# FAM204A (Protein FAM204A) in Homo sapiens

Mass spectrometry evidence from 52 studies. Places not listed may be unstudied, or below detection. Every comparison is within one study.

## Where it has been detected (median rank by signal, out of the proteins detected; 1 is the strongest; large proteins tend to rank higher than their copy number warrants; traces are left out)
  urinary bladder — no. 82 of 1600 (1 study)
  Flp-In 293 cells — no. 1800 of 7700 (1 study)
  hCMEC/D3 cells — no. 1300 of 3200 (1 study)
  HMy2.C1R cells — no. 2900 of 7700 (1 study)
  SW480 cells — no. 3800 of 8200 (2 studies, 3500 to 4100)
  MM.1S cells — no. 3700 of 7600 (2 studies, 1800 to 5700)
  HEK293T cells — no. 3800 of 7900 (2 studies, 600 to 7000)
  neurons — no. 3500 of 5800 (1 study)
  HEK293 Flp-In cells — no. 4400 of 8400 (1 study)
  neural progenitor cells — no. 3900 of 6700 (2 studies, 3800 to 4100)
  OV81.2 cells — no. 4200 of 7200 (1 study)
  double-positive cells — no. 3800 of 5800 (1 study)
  SW620 cells — no. 4500 of 7900 (1 study)
  K562 cells — no. 4500 of 7700 (3 studies, 1300 to 4600)
  A549 cells — no. 4800 of 8600 (2 studies, 4400 to 5200)
  RKO cells — no. 4400 of 7000 (1 study)
  Flp-In T-REx 293 cells — no. 4800 of 8300 (1 study)
  OVCAR-3 cells — no. 4700 of 7300 (1 study)
  SK-MEL-28 cells — no. 5700 of 11000 (1 study)
  HaCaT cells — no. 4500 of 6600 (1 study)
  RC-K8 cells — no. 5000 of 7800 (1 study)
  KBM-7 cells — no. 4900 of 7500 (1 study)
  SNU-C5 cells — no. 5100 of 8000 (1 study)
  SNU-C5 cells (Homo sapiens with Escherichia coli) — no. 5500 of 9100 (1 study)
  T-REx-293 cells — no. 5500 of 8900 (1 study)
  1321N1 cells — no. 6100 of 11000 (1 study)
  HCT116 cells — no. 5200 of 7600 (6 studies, 4200 to 6000)
  MAST109 cells — no. 5600 of 8700 (1 study)
  A375 cells — no. 5400 of 8000 (3 studies, 4700 to 6000)
  NALM-6 cells — no. 5500 of 8100 (1 study)
  Mast97 cells — no. 5800 of 8700 (1 study)
  mobilized peripheral blood CD34+ cells — no. 5700 of 8300 (1 study)
  induced pluripotent stem cells — no. 6300 of 9600 (1 study)
  SH-SY5Y cells — no. 6500 of 9400 (1 study)
  embryoid bodies — no. 6600 of 9500 (1 study)
  MDA-MB-468 cells — no. 7400 of 11000 (1 study)

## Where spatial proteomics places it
  nucleus — NCI-H1975 cells, NCI-H2009 cells, NCI-H727 cells, HEK293 cells
  high-density nucleosol, including ribosome — HCC827 cells, MCF7 cells, NCI-H322 cells

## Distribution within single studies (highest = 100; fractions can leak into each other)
  CAL-51 cells 100, MCF7 cells 80, T47D cells 76, HCC1143 cells 72, down to HCC1419 cells 49
  NOMO-1 cells 100, MOLM-16 cells 88, K562 cells 40

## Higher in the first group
  pitavastatin plus GGPP vs pitavastatin alone, in BRAF-inhibitor resistant cells, in human K029A melanoma cells: 1.3-fold (n=3)
  tamoxifen-resistant (TAMR) vs parental, both serum-starved and unstimulated, in human MCF7 breast cancer cells: 4.5-fold (n=3)

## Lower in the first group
  A. baumannii outer membrane vesicles (100 μg/ml, 3 h) vs PBS, in human A549 lung epithelial cells: 1.4-fold (n=5)
  SARS-CoV-2 infection (24 h) vs uninfected, in human A549-ACE2 cells: 1.4-fold (n=2)
  auxin-induced UPF1 depletion (24 h) vs DMSO, in human HCT116 cells with auxin-inducible degron-tagged UPF1: 1.5-fold (n=4)
  BI03058451 (1 µM, 24 h) vs DMSO, in human HEK293 cells: 1.5-fold (n=3)
  cycloheximide (100 µg/ml, 24 h) vs DMSO, in human HEK293 cells: 1.6-fold (n=3)
  CC-885 (1 µM, 24 h) vs DMSO, in human HEK293 cells: 1.5-fold (n=3)
  narciclasine (24 h) vs DMSO, in human HMC3 microglial cells: quantified only in DMSO control (n=3)
  PHD2 and GSTP1 double knockout vs control, in human HT29 colorectal cancer cells: 1.7-fold (n=3)
  day 14 of neuronal differentiation vs undifferentiated iPSCs, in human KOLF2.1J iPSCs differentiated into neurons in culture: 2.8-fold (n=5)
  pitavastatin (24 h) vs DMSO, in BRAF-inhibitor resistant cells, in human K029A melanoma cells: 1.3-fold (n=3)
  palbociclib (7 days) vs DMSO, in serum-containing medium, in human MDA-MB-231 breast cancer cells: 2.6-fold (n=2)
  palbociclib (7 days) vs DMSO, serum-free medium for the last 24 h, in human MDA-MB-231 breast cancer cells: 2-fold (n=3)
  RMC-7977 (168 h) vs DMSO, in human PANC-1 pancreatic cancer cells: 2-fold (n=3)
  differentiation for 10 days vs undifferentiated, wild type, in human SH-SY5Y neuroblastoma cells: 1.6-fold (n=3)
  SW620 vs SW480 cells, in human SW620 colorectal adenocarcinoma cells vs human SW480 colorectal adenocarcinoma cells: 2-fold (n=3)
  MVA infection (4 h) vs mock-infected (4 h), in PMA-differentiated human THP-1 macrophages: 1.8-fold (n=2)
  MVA infection (12 h) vs mock-infected (12 h), in PMA-differentiated human THP-1 macrophages: 3.9-fold (n=2)
  MVA infection with cytosine arabinoside (12 h) vs mock-infected (12 h), in PMA-differentiated human THP-1 macrophages: 3.5-fold (n=2)

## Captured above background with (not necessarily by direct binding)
  3xFLAG-DIDO3 ΔN pull-down vs empty vector, in anti-FLAG pull-downs from human HEK293T cells transiently transfected with 3xFLAG constructs: quantified only in DIDO3 ΔN (n=3)

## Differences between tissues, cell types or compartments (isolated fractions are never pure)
  nucleus vs cytosol, resting cells, in Homo sapiens CD4+ T cells: 1.8-fold higher (n=3)